== YKT6 (Synaptobrevin homolog YKT6), Bos taurus ==

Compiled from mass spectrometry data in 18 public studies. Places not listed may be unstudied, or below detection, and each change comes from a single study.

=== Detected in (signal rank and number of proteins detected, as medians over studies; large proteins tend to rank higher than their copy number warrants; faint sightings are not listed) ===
- milk: rank 98 of 160 (1 study)
- milk somatic cells: rank 340 of 1500 (1 study)
- myoblasts: rank 650 of 4800 (1 study)
- granulosa cells: rank 680 of 4100 (1 study)
- blastocyst: rank 900 of 2300 (1 study)
- testis: rank 1300 of 4400 (1 study)
- submandibular gland: rank 1100 of 3100 (1 study)
- anterior pituitary: rank 1400 of 3800 (1 study)
- kidney: rank 1700 of 5200 (1 study)
- arcuate nucleus: rank 1700 of 4300 (1 study)
- MDBK cells (Bos taurus with Caprine alphaherpesvirus 1): rank 1500 of 3100 (1 study)
- rumen epithelium: rank 1500 of 3000 (1 study)
- MDBK cells: rank 1500 of 3100 (1 study)
- cumulus cells: rank 1300 of 2100 (1 study)

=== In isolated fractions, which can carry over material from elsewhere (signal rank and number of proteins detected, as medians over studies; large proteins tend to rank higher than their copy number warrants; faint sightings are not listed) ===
- milk, extracellular vesicles: rank 45 of 500 (1 study)
- lens cortex, insoluble fraction: rank 180 of 1200 (1 study)
- infant formula, extracellular vesicles: rank 140 of 480 (1 study)
- seminal plasma, extracellular vesicles: rank 440 of 1800 (1 study)
- rod outer segments, membranes: rank 770 of 2900 (1 study)

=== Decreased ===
- corpus luteum of German Fleckvieh dairy cows; estrous cycle day 8-12 vs day 5-7: 1.6× (n=8)

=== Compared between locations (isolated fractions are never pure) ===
- insoluble fraction of lens cortex fiber cells from bovine lenses; outer cortex region 1 vs outer cortex region 2: 2× lower (n=4)